**TG 22:4_40:5**

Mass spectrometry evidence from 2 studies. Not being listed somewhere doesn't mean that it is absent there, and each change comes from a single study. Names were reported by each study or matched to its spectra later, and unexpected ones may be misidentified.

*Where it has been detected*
liver (Mus musculus); 1 study
liver tumor (Mus musculus); 1 study

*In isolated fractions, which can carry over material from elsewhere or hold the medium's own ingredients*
SH-SY5Y cells, endolysosomes (Homo sapiens); 1 study

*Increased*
high fat diet vs control diet, both PBS injected [liver of adult male C57BL/6N mice]: 9.2-fold (n=4)
tumor vs adjacent liver, high fat diet with diethylnitrosamine [hepatocellular carcinoma tumor tissue of adult male C57BL/6N mice vs liver of adult male C57BL/6N mice]: 5.8-fold (n=4)